**Supt6h, Transcription elongation factor SPT6 in Rattus norvegicus [A0A0G2K0J0]**

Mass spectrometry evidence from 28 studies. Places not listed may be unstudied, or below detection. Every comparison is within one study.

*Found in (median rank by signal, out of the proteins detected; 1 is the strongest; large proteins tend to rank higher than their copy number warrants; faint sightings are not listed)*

* R28 cells  #480 of 4200 (1 study)
* heart primordium  #740 of 7200 (1 study)
* atrial cardiomyocytes  #660 of 4400 (1 study)
* INS-1 cells  #810 of 5000 (1 study)
* primitive heart tube  #1100 of 7100 (1 study)
* thymus  #1200 of 3800 (1 study)
* NR8383 cells  #1700 of 6000 (1 study)
* astrocytes  #1300 of 3700 (1 study)
* neurointermediate lobe of pituitary  #2100 of 7400 (2 studies, 1200 to 3000)
* INS-1E cells  #2000 of 6300 (2 studies, 1400 to 2600)
* cardiomyocytes  #2400 of 5500 (1 study)
* PC12 cells  #2400 of 3900 (1 study)
* liver  #2800 of 5200 (2 studies, 2100 to 3500)
* RCS cells  #2300 of 3400 (1 study)
* prostate  #2500 of 3900 (1 study)
* heart  #3500 of 6500 (2 studies, 3000 to 3900)
* testis  #3300 of 5600 (1 study)
* hippocampus  #4100 of 8500 (2 studies, 2900 to 5400)
* kidney  #4000 of 7600 (2 studies, 3700 to 4200)
* bone marrow mesenchymal stromal cells  #3900 of 7300 (1 study)
* submandibular gland  #3300 of 4700 (1 study)
* glomerulus  #3900 of 6200 (1 study)
* left atrium  #3700 of 5600 (1 study)
* right atrium  #3800 of 5700 (1 study)
* frontal cortex  #4100 of 6700 (1 study)
* cultured neuronal cells  #4000 of 6300 (1 study)

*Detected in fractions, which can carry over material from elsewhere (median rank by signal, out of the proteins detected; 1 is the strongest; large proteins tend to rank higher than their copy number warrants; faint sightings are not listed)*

* INS-1E cells, nucleus  #1400 of 9300 (1 study)
* INS-1E cells, membranes  #2600 of 9300 (1 study)

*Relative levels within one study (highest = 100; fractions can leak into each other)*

* fractions of INS-1E cells: nucleus 100, whole 32, membranes 28, cytoplasm 19

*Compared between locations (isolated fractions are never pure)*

* Rattus norvegicus INS-1E cells; cytoplasm vs total lysate: 2.2x lower (n=3)
* Rattus norvegicus INS-1E cells; nucleus vs total lysate: 2.9x higher (n=3)